**ebo, Ellipsoid body open, isoform A in Drosophila melanogaster [Q9W5G1]**

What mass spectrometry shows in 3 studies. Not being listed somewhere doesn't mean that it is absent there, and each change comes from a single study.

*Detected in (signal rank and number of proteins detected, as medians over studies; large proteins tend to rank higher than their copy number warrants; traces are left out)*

• S2R+ cells  no. 2700 of 4200 (1 study)
• prepupa  no. 4600 of 6900 (1 study)

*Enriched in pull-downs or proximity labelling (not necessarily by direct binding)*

• Nanos-GFP pull-down vs GFP alone, in anti-GFP pull-downs from ovaries of transgenic Drosophila melanogaster flies: quantified only in Nanos (n=3)